**Zymomonas mobilis ZMO1426 – DNA repair protein RadC**

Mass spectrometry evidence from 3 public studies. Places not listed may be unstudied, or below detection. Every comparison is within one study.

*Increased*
• Zymomonas mobilis ZM4 cultures grown anaerobically; 50% hydrolysate vs minimal medium: 1.7× (n=3)
• Zymomonas mobilis ZM4 cultures grown anaerobically; 100% hydrolysate vs minimal medium: 2.2× (n=3)

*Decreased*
• Zymomonas mobilis ZM4 cultures in minimal glucose medium; oxygen exposure for 60 min vs anaerobic time zero: 1.5× (n=3)
• Zymomonas mobilis ZM4 cultures in minimal glucose medium; oxygen exposure for 120 min vs anaerobic time zero: 2.8× (n=3)
• anaerobic minimal-medium cultures of Zymomonas mobilis ZM4 grown on glucose; 6 h vs first sample during ammonium-limited shift to N2 fixation: 1.8× (n=3)